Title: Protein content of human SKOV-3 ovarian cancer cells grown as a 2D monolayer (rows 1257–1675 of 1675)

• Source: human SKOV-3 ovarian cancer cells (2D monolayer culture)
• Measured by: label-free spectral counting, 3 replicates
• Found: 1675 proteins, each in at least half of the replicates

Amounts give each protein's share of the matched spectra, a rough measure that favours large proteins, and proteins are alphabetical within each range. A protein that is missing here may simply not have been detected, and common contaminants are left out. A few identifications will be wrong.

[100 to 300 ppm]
gene	protein_name
AAGAB	Alpha- and gamma-adaptin-binding protein p34
ABHD14B	Putative protein-lysine deacylase ABHD14B
ACBD3	Golgi resident protein GCP60
ADAM9	Disintegrin and metalloproteinase domain-containing protein 9
ADI1	Acireductone dioxygenase
ADSS2	Adenylosuccinate synthetase isozyme 2
AGA	N(4)-(beta-N-acetylglucosaminyl)-L-asparaginase
AIMP2	Aminoacyl tRNA synthase complex-interacting multifunctional protein 2
AJUBA	LIM domain-containing protein ajuba
ANXA7	Annexin A7
APEX1	exodeoxyribonuclease III
ARPP19	cAMP-regulated phosphoprotein 19
ARSA	Arylsulfatase A
ATF2	Cyclic AMP-dependent transcription factor ATF-2
ATG3	Ubiquitin-like-conjugating enzyme ATG3
ATP5F1C	ATP synthase F(1) complex subunit gamma, mitochondrial
ATP5MF	ATP synthase F(0) complex subunit f, mitochondrial
BAG6	Large proline-rich protein BAG6
BCAM	Basal cell adhesion molecule
BCL10	B-cell lymphoma/leukemia 10
BLMH	Bleomycin hydrolase
BOD1L1	Biorientation of chromosomes in cell division protein 1-like 1
BRD4	Bromodomain-containing protein 4
BRD7	Bromodomain-containing protein 7
C9orf78	Splicing factor C9orf78
CAAP1	Caspase activity and apoptosis inhibitor 1
CADM1	Cell adhesion molecule 1
CAPZA2	F-actin-capping protein subunit alpha-2
CCDC43	Coiled-coil domain-containing protein 43
CCDC97	Coiled-coil domain-containing protein 97
CCS	Copper chaperone for superoxide dismutase
CD55	Complement decay-accelerating factor
CDR2L	Cerebellar degeneration-related protein 2-like
CHCHD4	Mitochondrial intermembrane space import and assembly protein 40
CHCHD6	MICOS complex subunit MIC25
CHLSN	Protein cholesin
CISD2	CDGSH iron-sulfur domain-containing protein 2
COA4	Cytochrome c oxidase assembly factor 4 homolog, mitochondrial
COL1A2	Collagen alpha-2(I) chain
COL4A2	Collagen alpha-2(IV) chain
COMMD6	COMM domain-containing protein 6
CORO1B	Coronin-1B
COX7A2	Cytochrome c oxidase subunit 7A2, mitochondrial
CRLF3	Cytokine receptor-like factor 3
CRTC1	CREB-regulated transcription coactivator 1
CS	Citrate synthase
CSDE1	Cold shock domain-containing protein E1
CSRP2	Cysteine and glycine-rich protein 2
CSTF2T	Cleavage stimulation factor subunit 2 tau variant
CTCF	Transcriptional repressor CTCF
CTNND1	Catenin delta-1
CTSZ	Cathepsin Z
CUSTOS	Protein CUSTOS
CWC27	Spliceosome-associated protein CWC27 homolog
CXCL1	Growth-regulated alpha protein
CYB5R3	NADH-cytochrome b5 reductase 3
CZIB	CXXC motif containing zinc binding protein
DCP1A	mRNA-decapping enzyme 1A
DCUN1D1	DCN1-like protein 1
DDRGK1	DDRGK domain-containing protein 1
DLGAP4	Disks large-associated protein 4
DNAJB2/DNAJB8	DnaJ homolog subfamily B member 2
DNLZ	DNL-type zinc finger protein
DNM1L	dynamin GTPase
DOHH	Deoxyhypusine hydroxylase
DPYSL5	Dihydropyrimidinase-related protein 5
DYNLT1	Dynein light chain Tctex-type 1
ECE1	Endothelin-converting enzyme 1
EDC4	Enhancer of mRNA-decapping protein 4
EIF4ENIF1	Eukaryotic translation initiation factor 4E transporter
ENOPH1	Enolase-phosphatase E1
ERLIN2	Erlin-2
ESS2	Splicing factor ESS-2 homolog
EXOSC1	Exosome complex component CSL4
F3	Tissue factor
FAM162A	Protein FAM162A
FAM168A	Protein FAM168A
FAM50A/FAM50B	Protein FAM50A
FAM98B	Protein FAM98B
FBLIM1	Filamin-binding LIM protein 1
FBN1/FBN2	Fibrillin-1
FKBP7	Peptidyl-prolyl cis-trans isomerase FKBP7
FNBP1	Formin-binding protein 1
FTH1	Ferritin heavy chain
GAA	Lysosomal alpha-glucosidase
GALK1	Galactokinase
GART	Trifunctional purine biosynthetic protein adenosine-3
GET3	ATPase GET3
GFER	FAD-linked sulfhydryl oxidase ALR
GID8	Glucose-induced degradation protein 8 homolog
GINS4	DNA replication complex GINS protein SLD5
GLG1	Golgi apparatus protein 1
GM2A	Ganglioside GM2 activator
GNAO1	G protein subunit alpha o1
GOLGB1	Golgin subfamily B member 1
GRHPR	Glyoxylate reductase/hydroxypyruvate reductase
GRSF1	G-rich sequence factor 1
GSPT1/GSPT2	Eukaryotic peptide chain release factor GTP-binding subunit ERF3A
GSTO1	Glutathione S-transferase omega-1
GUK1	Guanylate kinase
HADH	Hydroxyacyl-coenzyme A dehydrogenase, mitochondrial
HDGFL3	Hepatoma-derived growth factor-related protein 3
HGFAC	Hepatocyte growth factor activator serine protease
HMGA2	High mobility group protein HMGI-C
HMGN1	Non-histone chromosomal protein HMG-14
HMOX2	Heme oxygenase 2
HNRNPUL1	Heterogeneous nuclear ribonucleoprotein U-like protein 1
HP1BP3	Heterochromatin protein 1-binding protein 3
HS1BP3	HCLS1-binding protein 3
HSD17B8	(3R)-3-hydroxyacyl-CoA dehydrogenase
HSPBP1	Hsp70-binding protein 1
HTRA1	Serine protease HTRA1
HTRA2	Serine protease HTRA2, mitochondrial
IDH2	Isocitrate dehydrogenase [NADP], mitochondrial
IGF2	Insulin-like growth factor 2
IGF2BP2	Insulin-like growth factor 2 mRNA-binding protein 2
IGFBP2	Insulin-like growth factor-binding protein 2
ILF2	Interleukin enhancer-binding factor 2
ILKAP	Integrin-linked kinase-associated serine/threonine phosphatase 2C
INCENP	Inner centromere protein
ITGB3	Integrin beta-3
KARS1	Lysine--tRNA ligase
KCMF1	E3 ubiquitin-protein ligase KCMF1
KLC4	Kinesin light chain 4
KRI1	Protein KRI1 homolog
LAMA3	Laminin subunit alpha-3
LAMTOR1	Ragulator complex protein LAMTOR1
LETM1	Mitochondrial proton/calcium exchanger protein
LIMS1	LIM and senescent cell antigen-like-containing domain protein 1
LSM14B	Protein LSM14 homolog B
MAPT	Microtubule-associated protein tau
MBP	Myelin basic protein
MEA1	Male-enhanced antigen 1
MGLL	Monoglyceride lipase
MICALL1	MICAL-like protein 1
MMTAG2	Multiple myeloma tumor-associated protein 2
MNAT1	CDK-activating kinase assembly factor MAT1
MOB4	MOB-like protein phocein
MPHOSPH10	U3 small nucleolar ribonucleoprotein protein MPP10
MPRIP	Myosin phosphatase Rho-interacting protein
MRGBP	MRG/MORF4L-binding protein
MRPL49	Large ribosomal subunit protein mL49
MRTFA	Myocardin-related transcription factor A
MSRB3	Methionine-R-sulfoxide reductase B3
MTDH	Protein LYRIC
MYO18A	Unconventional myosin-XVIIIa
NCALD	Neurocalcin-delta
NCAPH	Condensin complex subunit 2
NDUFA5	NADH dehydrogenase [ubiquinone] 1 alpha subcomplex subunit 5
NDUFAF3	NADH dehydrogenase [ubiquinone] 1 alpha subcomplex assembly factor 3
NDUFS1	NADH-ubiquinone oxidoreductase 75 kDa subunit, mitochondrial
NECTIN2	Nectin-2
NEDD8	Ubiquitin-like protein NEDD8
NFKB1	Nuclear factor NF-kappa-B p105 subunit
NFYC	Nuclear transcription factor Y subunit gamma
NOP16	Nucleolar protein 16
NOP53	Ribosome biogenesis protein NOP53
NPTN	Neuroplastin
NUDT21	Cleavage and polyadenylation specificity factor subunit 5
OSTM1	Osteopetrosis-associated transmembrane protein 1
OTUB1	Ubiquitin thioesterase OTUB1
OXCT1	Succinyl-CoA:3-ketoacid coenzyme A transferase 1, mitochondrial
P3H1	Prolyl 3-hydroxylase 1
PACSIN3	Protein kinase C and casein kinase substrate in neurons protein 3
PARD3	Partitioning defective 3 homolog
PCYT1A	Choline-phosphate cytidylyltransferase A
PDHA1/PDHA2	Pyruvate dehydrogenase E1 component subunit alpha, somatic form, mitochondrial
PDHX	Pyruvate dehydrogenase protein X component, mitochondrial
PDLIM2	PDZ and LIM domain protein 2
PHB2	Prohibitin-2
PLS3/PLS1	Plastin-3
PM20D2	Xaa-Arg dipeptidase
POLR2D	DNA-directed RNA polymerase II subunit RPB4
PPIC	Peptidyl-prolyl cis-trans isomerase C
PPM1B	Protein phosphatase 1B
PPP1CB	Serine/threonine-protein phosphatase PP1-beta catalytic subunit
PPT1	Palmitoyl-protein thioesterase 1
PRKAR1A	cAMP-dependent protein kinase type I-alpha regulatory subunit
PRPF19	Pre-mRNA-processing factor 19
PSMB6	Proteasome subunit beta type-6
PSMB9	Proteasome subunit beta type-9
PSMC2	26S proteasome regulatory subunit 7
PSMD13	26S proteasome non-ATPase regulatory subunit 13
RAB10	Ras-related protein Rab-10
RAB7A	Ras-related protein Rab-7a
RAE1	mRNA export factor RAE1
RAP1BL	Ras-related protein Rap-1b-like protein
RAVER1	Ribonucleoprotein PTB-binding 1
RBFOX1	RNA binding protein fox-1 homolog 1
RBM27	RNA-binding protein 27
RCC2	Protein RCC2
RGS10	Regulator of G-protein signaling 10
RPL18A	Large ribosomal subunit protein eL20
RPL28	Large ribosomal subunit protein eL28
RPL35	Large ribosomal subunit protein uL29
RPL37AP8/RPL37A	Putative ribosomal protein eL43-like
RPS11	Small ribosomal subunit protein uS17
RRP15	RRP15-like protein
S100A1	Protein S100-A1
SAFB2	Scaffold attachment factor B2
SAP30BP	SAP30-binding protein
SEC16A	Protein transport protein Sec16A
SERPINB5	Serpin B5
SF3A2	Splicing factor 3A subunit 2
SF3B4	Splicing factor 3B subunit 4
SGTB	Small glutamine-rich tetratricopeptide repeat-containing protein beta
SH3GLB1	Endophilin-B1
SHC1	SHC-transforming protein 1
SLTM	SAFB-like transcription modulator
SNAPIN	SNARE-associated protein Snapin
SNRPD1	Small nuclear ribonucleoprotein Sm D1
SP100/SP140L	Nuclear autoantigen Sp-100
SPAG7	Sperm-associated antigen 7
SPECC1	Cytospin-B
SPP1	Osteopontin
SPR	Sepiapterin reductase
SRP19	Signal recognition particle 19 kDa protein
STAU2	Double-stranded RNA-binding protein Staufen homolog 2
STK10/SLK	Serine/threonine-protein kinase 10
STK26	Serine/threonine-protein kinase 26
STUB1	E3 ubiquitin-protein ligase CHIP
SYNM	Synemin
SYPL1	Synaptophysin-like protein 1
TAB1	TGF-beta-activated kinase 1 and MAP3K7-binding protein 1
TAB2	TGF-beta-activated kinase 1 and MAP3K7-binding protein 2
TACC2	Transforming acidic coiled-coil-containing protein 2
TCERG1	Transcription elongation regulator 1
TES	Testin
TFPI	Tissue factor pathway inhibitor
THOC3	THO complex subunit 3
THUMPD1	THUMP domain-containing protein 1
TIAL1	TIA1 cytotoxic granule associated RNA binding protein like 1
TIMM8B	Mitochondrial import inner membrane translocase subunit Tim8 B
TIPRL	TIP41-like protein
TJAP1	Tight junction-associated protein 1
TMED4/TMED9	Transmembrane emp24 domain-containing protein 4
TPBG	Trophoblast glycoprotein
TRAP1	Heat shock protein 75 kDa, mitochondrial
TRIOBP	TRIO and F-actin-binding protein
TRIR	Telomerase RNA component interacting RNase
TSC22D2	TSC22 domain family protein 2
TXNDC9	Thioredoxin domain-containing protein 9
UBL4A	Ubiquitin-like protein 4A
UBQLN4	Ubiquilin-4
UCHL3	Ubiquitin carboxyl-terminal hydrolase isozyme L3
UNK	RING finger protein unkempt homolog
UQCC2	Ubiquinol-cytochrome c reductase complex assembly factor 2
UQCRC2	Cytochrome b-c1 complex subunit 2, mitochondrial
VPS26A	Vacuolar protein sorting-associated protein 26A
WDR74	WD repeat-containing protein 74
XRCC1	DNA repair protein XRCC1
XRCC5	X-ray repair cross-complementing protein 5
YBX2	Y-box-binding protein 2
YY1	Transcriptional repressor protein YY1
ZFR	Zinc finger RNA-binding protein
ZNF830	Zinc finger protein 830

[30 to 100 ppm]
gene	protein
AARS1	Alanine--tRNA ligase, cytoplasmic
ACOT13	Acyl-coenzyme A thioesterase 13
ADK	Adenosine kinase
AFDN	Afadin
AK3	GTP:AMP phosphotransferase AK3, mitochondrial
AKAP13	A-kinase anchor protein 13
ALDH7A1	Aldehyde dehydrogenase 7 family member A1
ANKRD10	Ankyrin repeat domain-containing protein 10
ARF4	ADP-ribosylation factor 4
ARGLU1	Arginine and glutamate-rich protein 1
ARPC4	Actin-related protein 2/3 complex subunit 4
ASAH1	Acid ceramidase
ASDURF	ASNSD1 upstream open reading frame protein
ASPH	Aspartyl/asparaginyl beta-hydroxylase
BRD2	Bromodomain-containing protein 2
C15orf40	UPF0235 protein C15orf40
CAMK2B/CAMK2D	Calcium/calmodulin-dependent protein kinase type II subunit beta
CCAR1	Cell division cycle and apoptosis regulator protein 1
CDCP1	CUB domain-containing protein 1
CELF1	CUGBP Elav-like family member 1
CGN	Cingulin
CHERP	Calcium homeostasis endoplasmic reticulum protein
CLPX	ATP-dependent clpX-like chaperone, mitochondrial
CMC1	COX assembly mitochondrial protein homolog
COA6	Cytochrome c oxidase assembly factor 6 homolog
COL5A1	Collagen alpha-1(V) chain
COMMD1	COMM domain-containing protein 1
CSNK2B	Casein kinase II subunit beta
CTBP2	C-terminal-binding protein 2
CUX2/CUX1	Homeobox protein cut-like 2
DARS1	Aspartate--tRNA ligase, cytoplasmic
DCDC2	Doublecortin domain-containing protein 2
DCLK1	Serine/threonine-protein kinase DCLK1
DCPS	m7GpppX diphosphatase
DDA1	DET1- and DDB1-associated protein 1
DDX6	Probable ATP-dependent RNA helicase DDX6
DHRS2	Dehydrogenase/reductase SDR family member 2, mitochondrial
DHX9	ATP-dependent RNA helicase A
DNAH2	Dynein axonemal heavy chain 2
DNAJB6	DnaJ homolog subfamily B member 6
DNAJC13	DnaJ homolog subfamily C member 13
EGFR	Epidermal growth factor receptor
EHD2	EH domain-containing protein 2
EIF5B	Eukaryotic translation initiation factor 5B
EMC10	ER membrane protein complex subunit 10
ERGIC3	Endoplasmic reticulum-Golgi intermediate compartment protein 3
ERLEC1	Endoplasmic reticulum lectin 1
ERO1A	ERO1-like protein alpha
ETF1	Eukaryotic peptide chain release factor subunit 1
EXOSC4	Exosome complex component RRP41
F11R	Junctional adhesion molecule A
FAHD1	Oxaloacetate tautomerase FAHD1, mitochondrial
FNTA	Protein farnesyltransferase/geranylgeranyltransferase type-1 subunit alpha
FOXK1	Forkhead box protein K1
GAMT	Guanidinoacetate N-methyltransferase
GFUS	GDP-L-fucose synthase
GGCT	Gamma-glutamylcyclotransferase
GNB2	Guanine nucleotide-binding protein G(I)/G(S)/G(T) subunit beta-2
GOLGA2	Golgin subfamily A member 2
GPALPP1	GPALPP motifs-containing protein 1
GTF2A1	Transcription initiation factor IIA subunit 1
GYG1	Glycogenin-1
H1-4/H1-6/H1-1	Histone H1.4
HAGH	Hydroxyacylglutathione hydrolase, mitochondrial
HEXB	Beta-hexosaminidase subunit beta
HGH1	Protein HGH1 homolog
HIBCH	3-hydroxyisobutyryl-CoA hydrolase, mitochondrial
HTATSF1	17S U2 SnRNP complex component HTATSF1
IFT20	Intraflagellar transport protein 20 homolog
IGF2BP3	Insulin-like growth factor 2 mRNA-binding protein 3
ISCU	Iron-sulfur cluster assembly enzyme ISCU
ISY1	Pre-mRNA-splicing factor ISY1 homolog
ITGB4	Integrin beta-4
IVD	Isovaleryl-CoA dehydrogenase, mitochondrial
IWS1	Protein IWS1 homolog
KLC3	Kinesin light chain 3
KPNA3/KPNA4	Importin subunit alpha-4
LARP4	La-related protein 4
LEMD2	LEM domain-containing protein 2
LGALSL	Galectin-related protein
LLPH	Protein LLP homolog
LMAN1	Protein ERGIC-53
LMAN2	Vesicular integral-membrane protein VIP36
LSM1	U6 snRNA-associated Sm-like protein LSm1
LYSMD1	LysM and putative peptidoglycan-binding domain-containing protein 1
LYSMD2	LysM and putative peptidoglycan-binding domain-containing protein 2
MAGOH/MAGOHB	Protein mago nashi homolog
MAT2A	S-adenosylmethionine synthase isoform type-2
MBD2	Methyl-CpG-binding domain protein 2
MECP2	Methyl-CpG-binding protein 2
MED22	Mediator of RNA polymerase II transcription subunit 22
MED4	Mediator of RNA polymerase II transcription subunit 4
MGST3	Glutathione S-transferase 3, mitochondrial
MPP1	55 kDa erythrocyte membrane protein
MRPL1	Large ribosomal subunit protein uL1m
MRPL58	Large ribosomal subunit protein mL62
MRPS35	Small ribosomal subunit protein mS35
NAGA	Alpha-N-acetylgalactosaminidase
NBDY	Negative regulator of P-body association
NCS1	Neuronal calcium sensor 1
NEBL	Nebulette
NHLRC2	NHL repeat-containing protein 2
NIFK	MKI67 FHA domain-interacting nucleolar phosphoprotein
NMI	N-myc-interactor
NMT1	Glycylpeptide N-tetradecanoyltransferase 1
NR2C2AP	Nuclear receptor 2C2-associated protein
OCIAD1	OCIA domain-containing protein 1
PALM2AKAP2	PALM2-AKAP2 fusion protein
PARVA	Alpha-parvin
PATJ	InaD-like protein
PDCD6IP	Programmed cell death 6-interacting protein
PEPD	Xaa-Pro dipeptidase
PGP	Glycerol-3-phosphate phosphatase
PHF5A	PHD finger-like domain-containing protein 5A
PNPO	Pyridoxine-5'-phosphate oxidase
PPIL3	Peptidyl-prolyl cis-trans isomerase-like 3
PSMB1	Proteasome subunit beta type-1
PSMD3	26S proteasome non-ATPase regulatory subunit 3
PTK7	Inactive tyrosine-protein kinase 7
PVR	Poliovirus receptor
PYGO2	Pygopus homolog 2
RABL6	Rab-like protein 6
RNASEH2A	Ribonuclease H2 subunit A
S100A8	Protein S100-A8
SAR1A/SAR1B	Small COPII coat GTPase SAR1A
SEPTIN8	Septin-8
SF3B6	Splicing factor 3B subunit 6
SLURP1	Secreted Ly-6/uPAR-related protein 1
SNRPA1	U2 small nuclear ribonucleoprotein A'
SOX17	Transcription factor SOX-17
SREK1	Splicing regulatory glutamine/lysine-rich protein 1
SRXN1	Sulfiredoxin-1
SSR4	Translocon-associated protein subunit delta
STIM1	Stromal interaction molecule 1
STRN	Striatin
STRN4	Striatin-4
TACO1	Translational activator of cytochrome c oxidase 1
TAF9/TAF9B	Transcription initiation factor TFIID subunit 9
TANK	TRAF family member associated NFKB activator
TCF12	Transcription factor 12
TGOLN2	Trans-Golgi network integral membrane protein 2
THBS1	Thrombospondin-1
TIMM10	Mitochondrial import inner membrane translocase subunit Tim10
TIMM50	Translocase of inner mitochondrial membrane 50
TIMM9	Mitochondrial import inner membrane translocase subunit Tim9
TIMP1	Metalloproteinase inhibitor 1
TJP2	Tight junction protein 2
TMED10	Transmembrane emp24 domain-containing protein 10
TNRC6B	Trinucleotide repeat-containing gene 6B protein
TOR1AIP2	Torsin-1A-interacting protein 2
TRAFD1	TRAF-type zinc finger domain-containing protein 1
TRIM25	E3 ubiquitin/ISG15 ligase TRIM25
UBE2G2	Ubiquitin-conjugating enzyme E2 G2
UBE2R2	Ubiquitin-conjugating enzyme E2 R2
UPF3B	Regulator of nonsense transcripts 3B
UQCRFS1P1/UQCRFS1	Putative cytochrome b-c1 complex subunit Rieske-like protein 1
USP14	Ubiquitin carboxyl-terminal hydrolase 14
USP5/USP13	Ubiquitin carboxyl-terminal hydrolase 5
ZC3H15	Zinc finger CCCH domain-containing protein 15
ZEB1	Zinc finger E-box-binding homeobox 1
ZNF330	Zinc finger protein 330
ZNF346	Zinc finger protein 346
ZNF706	Zinc finger protein 706